## tas (Protein tas) in Pseudomonas putida [Q88N98]

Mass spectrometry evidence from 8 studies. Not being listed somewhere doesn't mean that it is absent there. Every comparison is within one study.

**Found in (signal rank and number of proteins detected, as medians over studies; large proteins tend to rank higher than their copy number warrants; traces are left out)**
cultured cells	no. 580 of 2100 (8 studies, middle half 550 to 840)

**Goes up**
Pseudomonas putida KT2440 strain HGL0640 cultured in M9 glucose medium; isoprenol vs no isoprenol: 2× (n=3)
Pseudomonas putida KT2440 cells in early exponential growth; 30 mM NaF vs no NaF in PP_3125 deletion: 1.9× (n=3)
Pseudomonas putida KT2440 cells in early exponential growth; 0.2 mM NaF vs no NaF in crcB deletion: 1.6× (n=3)

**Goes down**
engineered Pseudomonas putida KT2440 strain grown in M9 minimal medium; L-malate added to D-alanine vs D-alanine alone: 1.6× (n=3)
Pseudomonas putida KT2440 CRISPRi strains engineered for isoprenol production; CRISPRi PP_0751+PP_4191 vs control strain: 1.9× (n=3)